Title: Mitofusin-2 (MFN2) co-immunoprecipitation versus IgG control in wild-type human embryonic stem cells

Mitofusin-2 is a GTPase of the outer mitochondrial membrane that drives mitochondrial fusion and tethers mitochondria to the endoplasmic reticulum. Mutations in its gene cause Charcot-Marie-Tooth disease type 2A, an inherited axonal neuropathy. Here endogenous MFN2 was immunoprecipitated from wild-type MShef11 human embryonic stem cells and compared with pull-downs using a non-specific IgG antibody, to find proteins that co-purify with MFN2.

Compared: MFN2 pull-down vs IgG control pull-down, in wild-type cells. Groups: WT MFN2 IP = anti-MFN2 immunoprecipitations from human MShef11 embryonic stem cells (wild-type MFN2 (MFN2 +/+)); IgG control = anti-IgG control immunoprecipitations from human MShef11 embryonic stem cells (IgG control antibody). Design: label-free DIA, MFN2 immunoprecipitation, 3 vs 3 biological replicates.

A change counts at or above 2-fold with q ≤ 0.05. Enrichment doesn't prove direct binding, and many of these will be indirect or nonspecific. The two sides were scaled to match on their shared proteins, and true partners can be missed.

Of 4146 proteins tested, 220 were enriched.

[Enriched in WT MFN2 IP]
- MFN2 – Mitofusin-2	260-fold
- H1-1 – Histone H1.1	19-fold
- TPM2 – Tropomyosin beta chain	12-fold
- TPM1 – Tropomyosin alpha-1 chain	11-fold
- MAN1B1 – Endoplasmic reticulum mannosyl-oligosaccharide 1,2-alpha-mannosidase	10-fold
- TAOK2 – Serine/threonine-protein kinase TAO2	8.3-fold
- MYH14 – Myosin-14	7.6-fold
- TPM4 – Tropomyosin alpha-4 chain	7-fold
- SDCBP – Syntenin-1	6.5-fold
- MYL6 – Myosin light polypeptide 6	6.2-fold
- AASS – Alpha-aminoadipic semialdehyde synthase, mitochondrial	5.9-fold
- MYL6B – Myosin light chain 6B	5.9-fold
- MYH10 – Myosin-10	5.6-fold
- MPRIP – Myosin phosphatase Rho-interacting protein	5.6-fold
- UACA – Uveal autoantigen with coiled-coil domains and ankyrin repeats	5.3-fold
- LRRFIP2 – Leucine-rich repeat flightless-interacting protein 2	5.3-fold
- DSG2 – Desmoglein-2	5-fold
- MYL9 – Myosin regulatory light polypeptide 9	5-fold
- VIL1 – Villin-1	4.9-fold
- RAI14 – Ankycorbin	4.8-fold
- CALD1 – Caldesmon	4.6-fold
- LMO7 – LIM domain only protein 7	4.4-fold
- CEP192 – Centrosomal protein of 192 kDa	4.3-fold
- MYL12B/MYL12A – Myosin regulatory light chain 12B	4.2-fold
- SIPA1 – Signal-induced proliferation-associated protein 1	4.1-fold
- FLII – Protein flightless-1 homolog	4-fold
- SERPINB9 – Serpin B9	4-fold
- ATAD3B – ATPase family AAA domain-containing protein 3B	3.9-fold
- FLNB – Filamin-B	3.8-fold
- CORO1A – Coronin-1A	3.8-fold
- SH3BGRL2 – SH3 domain-binding glutamic acid-rich-like protein 2	3.8-fold
- IQGAP1 – Ras GTPase-activating-like protein IQGAP1	3.7-fold
- AZGP1 – Zinc-alpha-2-glycoprotein	3.7-fold
- TJP3 – Tight junction protein ZO-3	3.6-fold
- CDH3 – Cadherin-3	3.6-fold
- MYH9 – Myosin-9	3.6-fold
- PAWR – PRKC apoptosis WT1 regulator protein	3.6-fold
- JUP – Junction plakoglobin	3.5-fold
- TJP2 – Tight junction protein 2	3.5-fold
- ACTG2 – Actin, gamma-enteric smooth muscle	3.4-fold
- HERC4 – Probable E3 ubiquitin-protein ligase HERC4	3.4-fold
- GOLGA2 – Golgin subfamily A member 2	3.4-fold
- SRRM2 – Serine/arginine repetitive matrix protein 2	3.4-fold
- TPM3 – Tropomyosin alpha-3 chain	3.4-fold
- COBL – Protein cordon-bleu	3.4-fold
- DBN1 – Drebrin	3.3-fold
- TPRN – Taperin	3.3-fold
- FLOT1 – Flotillin-1	3.3-fold
- SLC16A3 – Monocarboxylate transporter 4	3.3-fold
- PDLIM1 – PDZ and LIM domain protein 1	3.2-fold
- FLOT2 – Flotillin-2	3.2-fold
- KDM4B – Lysine-specific demethylase 4B	3.2-fold
- DAPK1 – Death-associated protein kinase 1	3.2-fold
- GLB1 – Beta-galactosidase	3.2-fold
- TRIOBP – TRIO and F-actin-binding protein	3.1-fold
- PPP1R12C – Protein phosphatase 1 regulatory subunit 12C	3.1-fold
- ARGLU1 – Arginine and glutamate-rich protein 1	3.1-fold
- AP1M2 – AP-1 complex subunit mu-2	3-fold
- CORO7 – Coronin-7	3-fold
- EPPK1 – Epiplakin	3-fold
- ATRX – Transcriptional regulator ATRX	3-fold
- GULP1 – PTB domain-containing engulfment adapter protein 1	2.9-fold
- POLR2G – DNA-directed RNA polymerase II subunit RPB7	2.9-fold
- PIK3C2A – Phosphatidylinositol 4-phosphate 3-kinase C2 domain-containing subunit alpha	2.9-fold
- CGNL1 – Cingulin-like protein 1	2.9-fold
- ARFGEF3 – Brefeldin A-inhibited guanine nucleotide-exchange protein 3	2.9-fold
- PCM1 – Pericentriolar material 1 protein	2.8-fold
- CEP250 – Centrosome-associated protein CEP250	2.8-fold
- TSC1 – Hamartin	2.8-fold
- SPECC1L – Cytospin-A	2.8-fold
- LSR – Lipolysis-stimulated lipoprotein receptor	2.8-fold
- ESRP1 – Epithelial splicing regulatory protein 1	2.7-fold
- CGN – Cingulin	2.7-fold
- LAMB2 – Laminin subunit beta-2	2.7-fold
- MYO5A – Unconventional myosin-Va	2.7-fold
- ARHGAP11A – Rho GTPase-activating protein 11A	2.7-fold
- UTRN – Utrophin	2.7-fold
- CDH1 – Cadherin-1	2.7-fold
- GJA1 – Gap junction alpha-1 protein	2.7-fold
- TAOK1 – Serine/threonine-protein kinase TAO1	2.7-fold
- ELMO1 – Engulfment and cell motility protein 1	2.7-fold
- NEXN – Nexilin	2.7-fold
- LAD1 – Ladinin-1	2.7-fold
- ABI1 – Abl interactor 1	2.7-fold
- KIF7 – Kinesin-like protein KIF7	2.7-fold
- CPNE1 – Copine-1	2.7-fold
- TMOD3 – Tropomodulin-3	2.6-fold
- MYLK – Myosin light chain kinase, smooth muscle	2.6-fold
- CBR1 – Carbonyl reductase [NADPH] 1	2.6-fold
- LRRFIP1 – Leucine-rich repeat flightless-interacting protein 1	2.6-fold
- PDXDC1 – Pyridoxal-dependent decarboxylase domain-containing protein 1	2.6-fold
- SNTB1 – Beta-1-syntrophin	2.6-fold
- DTYMK – Thymidylate kinase	2.6-fold
- PLEKHG3 – Pleckstrin homology domain-containing family G member 3	2.6-fold
- ARHGAP1 – Rho GTPase-activating protein 1	2.6-fold
- TFG – Protein TFG	2.5-fold
- SNAP23 – Synaptosomal-associated protein 23	2.5-fold
- LIMA1 – LIM domain and actin-binding protein 1	2.5-fold
- KIFC1 – Kinesin-like protein KIFC1	2.5-fold
- ADPGK – ADP-dependent glucokinase	2.5-fold
- CALM1/CALM2/CALM3 – Calmodulin-1	2.5-fold
- ANXA2 – Annexin A2	2.5-fold
- POLR2F – DNA-directed RNA polymerases I, II, and III subunit RPABC2	2.5-fold
- NEDD4L – E3 ubiquitin-protein ligase NEDD4-like	2.5-fold
- LAMA5 – Laminin subunit alpha-5	2.5-fold
- KDM3A – Lysine-specific demethylase 3A	2.5-fold
- MPDZ – Multiple PDZ domain protein	2.5-fold
- TWF1 – Twinfilin-1	2.5-fold
- TRAPPC2L – Trafficking protein particle complex subunit 2-like protein	2.5-fold
- GPC6 – Glypican-6	2.5-fold
- AP2A1 – AP-2 complex subunit alpha-1	2.4-fold
- CTNNB1 – Catenin beta-1	2.4-fold
- RBM3 – RNA-binding protein 3	2.4-fold
- N4BP2 – NEDD4-binding protein 2	2.4-fold
- CYP51A1 – Lanosterol 14-alpha demethylase	2.4-fold
- CAPZB – F-actin-capping protein subunit beta	2.4-fold
- POLR2B – DNA-directed RNA polymerase II subunit RPB2	2.4-fold
- RPL22L1 – Ribosomal protein eL22-like	2.4-fold
- PRKAR2A – cAMP-dependent protein kinase type II-alpha regulatory subunit	2.4-fold
- MFN1 – Mitofusin-1	2.4-fold
- AKAP9 – A-kinase anchor protein 9	2.4-fold
- POLR2I – DNA-directed RNA polymerase II subunit RPB9	2.4-fold
- SAMM50 – Sorting and assembly machinery component 50 homolog	2.4-fold
- HLA-C – HLA class I histocompatibility antigen, C alpha chain	2.4-fold
- DST – Dystonin	2.4-fold
- SIPA1L1 – Signal-induced proliferation-associated 1-like protein 1	2.4-fold
- FGFR1 – Fibroblast growth factor receptor 1	2.3-fold
- COG6 – Conserved oligomeric Golgi complex subunit 6	2.3-fold
- DNMT3A – DNA (cytosine-5)-methyltransferase 3A	2.3-fold
- EPN1 – Epsin-1	2.3-fold
- POLR2C – DNA-directed RNA polymerase II subunit RPB3	2.3-fold
- POLR2L – DNA-directed RNA polymerases I, II, and III subunit RPABC5	2.3-fold
- CLTC – Clathrin heavy chain 1	2.3-fold
- LARGE2 – Xylosyl- and glucuronyltransferase LARGE2	2.3-fold
- IMMT – MICOS complex subunit MIC60	2.3-fold
- MYO1E – Unconventional myosin-Ie	2.3-fold
- SNX3 – Sorting nexin-3	2.2-fold
- PACSIN3 – Protein kinase C and casein kinase substrate in neurons protein 3	2.2-fold
- ACTA1 – Actin, alpha skeletal muscle	2.2-fold
- CAPZA1 – F-actin-capping protein subunit alpha-1	2.2-fold
- SLC44A2 – Choline transporter-like protein 2	2.2-fold
- MYO5C – Unconventional myosin-Vc	2.2-fold
- PSMD5 – 26S proteasome non-ATPase regulatory subunit 5	2.2-fold
- AP2S1 – AP-2 complex subunit sigma	2.2-fold
- CHCHD3 – MICOS complex subunit MIC19	2.2-fold
- FBLIM1 – Filamin-binding LIM protein 1	2.2-fold
- ARF6 – ADP-ribosylation factor 6	2.1-fold
- NCKIPSD – NCK-interacting protein with SH3 domain	2.1-fold
- BMP2K – BMP-2-inducible protein kinase	2.1-fold
- AACS – Acetoacetyl-CoA synthetase	2.1-fold
- ATG7 – Ubiquitin-like modifier-activating enzyme ATG7	2.1-fold
- TWF2 – Twinfilin-2	2.1-fold
- PIBF1 – Progesterone-induced-blocking factor 1	2.1-fold
- PDCD2L – Programmed cell death protein 2-like	2.1-fold
- GOLGA5 – Golgin subfamily A member 5	2.1-fold
- CTNND1 – Catenin delta-1	2.1-fold
- OXSR1 – Serine/threonine-protein kinase OSR1	2.1-fold
- CETN3 – Centrin-3	2.1-fold
- SUPT6H – Transcription elongation factor SPT6	2.1-fold
- DLG5 – Disks large homolog 5	2.1-fold
- MEAK7 – MTOR-associated protein MEAK7	2.1-fold
- C6orf132 – Uncharacterized protein C6orf132	2.1-fold
- TUBB3 – Tubulin beta-3 chain	2.1-fold
- CASP6 – Caspase-6	2.1-fold
- KNSTRN – Small kinetochore-associated protein	2.1-fold
- STUB1 – E3 ubiquitin-protein ligase CHIP	2.1-fold
- GALNT12 – Polypeptide N-acetylgalactosaminyltransferase 12	2.1-fold
- MAP2K1 – Dual specificity mitogen-activated protein kinase kinase 1	2-fold
- ATP6V0D1 – V-type proton ATPase subunit d 1	2-fold
- FARP1 – FERM, ARHGEF and pleckstrin domain-containing protein 1	2-fold
- DDX6 – Probable ATP-dependent RNA helicase DDX6	2-fold
- POLR2E – DNA-directed RNA polymerases I, II, and III subunit RPABC1	2-fold
- SMPDL3B – Acid sphingomyelinase-like phosphodiesterase 3b	2-fold
- PPP1R9A – Neurabin-1	2-fold
- MAPK3 – Mitogen-activated protein kinase 3	2-fold
- PPP4R1 – Serine/threonine-protein phosphatase 4 regulatory subunit 1	2-fold
- DIXDC1 – Dixin	2-fold
- BRD4 – Bromodomain-containing protein 4	2-fold

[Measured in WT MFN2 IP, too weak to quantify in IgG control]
- RPS4Y1 – Small ribosomal subunit protein eS4, Y isoform 1	3/3 replicates
- MARCHF5 – E3 ubiquitin-protein ligase MARCHF5	3/3 replicates
- DDX3Y – ATP-dependent RNA helicase DDX3Y	3/3 replicates
- TUSC1 – Tumor suppressor candidate gene 1 protein	3/3 replicates
- ZNF208 – Zinc finger protein 208	3/3 replicates
- GOLGB1 – Golgin subfamily B member 1	3/3 replicates
- CDK5RAP2 – CDK5 regulatory subunit-associated protein 2	3/3 replicates
- S100A10 – Protein S100-A10	3/3 replicates
- CEP135 – Centrosomal protein of 135 kDa	3/3 replicates
- SMURF2 – E3 ubiquitin-protein ligase SMURF2	3/3 replicates
- MYO10 – Unconventional myosin-X	3/3 replicates
- POLR2D – DNA-directed RNA polymerase II subunit RPB4	3/3 replicates
- VAV2 – Guanine nucleotide exchange factor VAV2	3/3 replicates
- USP6NL – USP6 N-terminal-like protein	3/3 replicates
- BNIP3 – BCL2/adenovirus E1B 19 kDa protein-interacting protein 3	3/3 replicates
- ATP11C – Phospholipid-transporting ATPase IG	3/3 replicates
- RAB19 – Ras-related protein Rab-19	3/3 replicates
- MZF1 – Myeloid zinc finger 1	3/3 replicates
- PKP3 – Plakophilin-3	3/3 replicates
- ANKFY1 – Rabankyrin-5	3/3 replicates
- PXMP4 – Peroxisomal membrane protein 4	3/3 replicates
- CEP57 – Centrosomal protein of 57 kDa	3/3 replicates
- CENPF – Centromere protein F	3/3 replicates
- TAX1BP1 – Tax1-binding protein 1	3/3 replicates
- RNASEH2C – Ribonuclease H2 subunit C	3/3 replicates
- RAP1GAP2 – Rap1 GTPase-activating protein 2	3/3 replicates
- CEP97 – Centrosomal protein of 97 kDa	3/3 replicates
- MTMR1 – Phosphatidylinositol-3-phosphate phosphatase MTMR1	3/3 replicates
- ASTE1 – Single-strand DNA endonuclease ASTE1	3/3 replicates
- UBR1 – E3 ubiquitin-protein ligase UBR1	3/3 replicates
- EHD2 – EH domain-containing protein 2	3/3 replicates
- COMTD1 – Catechol O-methyltransferase domain-containing protein 1	3/3 replicates
- ZNF649 – Zinc finger protein 649	3/3 replicates
- SLC12A9 – Solute carrier family 12 member 9	3/3 replicates
- ALDH4A1 – Delta-1-pyrroline-5-carboxylate dehydrogenase, mitochondrial	3/3 replicates
- CARMIL2 – Capping protein, Arp2/3 and myosin-I linker protein 2	3/3 replicates
- CPT1A – Carnitine O-palmitoyltransferase 1, liver isoform	3/3 replicates
- DNLZ – DNL-type zinc finger protein	3/3 replicates
- RAPGEF6 – Rap guanine nucleotide exchange factor 6	3/3 replicates
- OFD1 – Centriole and centriolar satellite protein OFD1	3/3 replicates
- PTPRG – Receptor-type tyrosine-protein phosphatase gamma	3/3 replicates
- RELCH – RAB11-binding protein RELCH	3/3 replicates

After the bait itself, the most enriched proteins are largely actomyosin components: tropomyosins TPM1, TPM2 and TPM4, non-muscle myosins MYH10 and MYH14, several myosin light chains, caldesmon, MPRIP and MYLK. The mitochondrial E3 ligase MARCHF5 and the centrosomal proteins CEP135, CEP57 and CDK5RAP2 were detected only in MFN2 pull-downs, and the centrosomal proteins CEP192 and CEP250 were also enriched. Co-purification does not show direct binding, and some enriched proteins, such as histone H1.1, are probably not true partners of an outer mitochondrial membrane protein. The three replicates per group are repeat pull-downs from a single cell line, so they all derive from one donor.